**znf326 – DBIRD complex subunit ZNF326 isoform X1 in Xenopus tropicalis**

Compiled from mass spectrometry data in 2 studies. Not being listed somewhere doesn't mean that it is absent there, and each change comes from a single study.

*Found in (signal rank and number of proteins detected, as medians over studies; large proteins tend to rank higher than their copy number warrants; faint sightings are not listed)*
  toe tip  #1200 of 2300 (1 study)
  toe tip with claw  #1200 of 2100 (1 study)
  embryo  #1200 of 1900 (1 study)

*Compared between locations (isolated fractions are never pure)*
  clawless outer toe tips vs back skin, in Xenopus tropicalis: 2.5x higher (n=3)